Bos taurus MYCBP2 (E3 ubiquitin-protein ligase MYCBP2)

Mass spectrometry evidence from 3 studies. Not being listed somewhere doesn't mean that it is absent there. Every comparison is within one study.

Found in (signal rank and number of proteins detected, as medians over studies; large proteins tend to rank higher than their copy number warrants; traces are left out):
testis; no. 2400 of 4400 (1 study)
arcuate nucleus; no. 2700 of 4300 (1 study)

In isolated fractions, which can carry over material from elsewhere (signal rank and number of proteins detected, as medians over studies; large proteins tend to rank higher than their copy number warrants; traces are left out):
uterine fluid, extracellular vesicles; no. 620 of 2100 (1 study)